# PsbP domain-containing protein 3, chloroplastic (PPD3), Arabidopsis thaliana

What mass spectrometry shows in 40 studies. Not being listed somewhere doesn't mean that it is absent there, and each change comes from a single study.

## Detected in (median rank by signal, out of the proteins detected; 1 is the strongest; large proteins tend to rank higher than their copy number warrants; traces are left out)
whole plant | no. 1000 of 4600 (3 studies, 610 to 2200)
leaf | no. 820 of 2500 (13 studies, middle half 550 to 1100)
shoot | no. 1400 of 5200 (4 studies, 880 to 2900)
seedling | no. 1500 of 4100 (10 studies, middle half 1200 to 1800)
rosette | no. 1500 of 3800 (3 studies, 1100 to 1600)
leaf epidermis (Arabidopsis thaliana with Fusarium graminearum) | no. 1600 of 3600 (1 study)
seedling (Arabidopsis thaliana with Actinacidiphila cocklensis) | no. 1600 of 2400 (1 study)
seedling (Arabidopsis thaliana with Actinacidiphila bryophytorum) | no. 1600 of 2400 (1 study)
leaf epidermis | no. 2100 of 3700 (1 study)
seed | no. 3600 of 7800 (1 study)

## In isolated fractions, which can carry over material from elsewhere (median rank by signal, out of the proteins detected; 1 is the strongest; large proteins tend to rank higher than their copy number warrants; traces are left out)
shoot, thylakoids | no. 240 of 2600 (1 study)
chloroplasts | no. 500 of 3700 (1 study)
leaf, thylakoid membranes | no. 350 of 1500 (2 studies, 310 to 400)

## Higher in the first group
seeds of Arabidopsis thaliana Col-0 | 72 h vs 48 h after imbibition | 3x (n=3)
whole seedlings of Arabidopsis thaliana Col-0 grown 3 days in the dark | 24 h white light vs 0 h (etiolated) | 3x (n=3)
whole seedlings of Arabidopsis thaliana Col-0 grown 3 days in the dark | 48 h white light vs 0 h (etiolated) | 4.9x (n=3)
whole seedlings of Arabidopsis thaliana Col-0 grown 3 days in the dark | 72 h white light vs 0 h (etiolated) | 7.4x (n=3)
whole seedlings of Arabidopsis thaliana Col-0 grown 3 days in the dark | 96 h white light vs 0 h (etiolated) | 6.3x (n=3)

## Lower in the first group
seeds of Arabidopsis thaliana Col-0 | 48 h vs 26 h after imbibition | 3.2x (n=3)
seeds of Arabidopsis thaliana accession Cvi-0 | imbibed (48 h) vs after-ripened seeds, monosomal fraction | 3.7x (n=3)
seedlings of Arabidopsis thaliana Col-0 | gun1-101 clpc1 double mutant (20 days) vs wild type (11 days) | 4.7x (n=3)
Arabidopsis thaliana Col-0 plants | nitrogen starvation vs control with nitrogen | 1.9x (n=4)
Arabidopsis thaliana plants | carbon starvation vs control with carbon, in atg5 knockout | quantified only in atg5 control (n=4)
Arabidopsis thaliana plants | carbon starvation vs control with carbon, in atg8 nine-gene mutant | quantified only in atg8 control (n=4)